**PC O-18:2_18:1**

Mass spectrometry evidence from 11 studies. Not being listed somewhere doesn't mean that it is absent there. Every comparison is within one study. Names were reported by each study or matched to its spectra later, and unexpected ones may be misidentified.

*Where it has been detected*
  PANC-1 cells (Homo sapiens)  2 studies
  MIA PaCa-2 cells (Homo sapiens)  2 studies
  whole body (Haemonchus contortus)  1 study
  tongue (Homo sapiens)  1 study
  superior frontal grey matter (Homo sapiens)  1 study
  superior frontal white matter (Homo sapiens)  1 study
  superior parietal grey matter (Homo sapiens)  1 study
  superior parietal white matter (Homo sapiens)  1 study
  A375 cells (Homo sapiens)  1 study
  A549 cells (Homo sapiens)  1 study
  A549 cells (Homo sapiens with Rickettsia parkeri)  1 study
  HCT116 spheroids (Homo sapiens)  1 study
  HT-29 spheroids (Homo sapiens)  1 study
  RCC4 cells (Homo sapiens)  1 study
  cultured cells (Mycoplasma mycoides)  1 study
  optic chiasm (Xenopus laevis)  1 study
  optic tectum (Xenopus laevis)  1 study

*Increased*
  human A375 melanoma cells | ranolazine vs no ranolazine, in vemurafenib-resistant cells | 5.7x (n=4)
  human HCT 116 colorectal cancer spheroids | cerulenin (IC50, 48 h) vs control | 1.7x (n=5)

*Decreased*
  human A375 melanoma cells | vemurafenib-resistant vs parental | 2.3x (n=4)
  human MiaPaCa2 pancreatic cancer cells | gemcitabine-resistant vs control | 1.6x (n=3)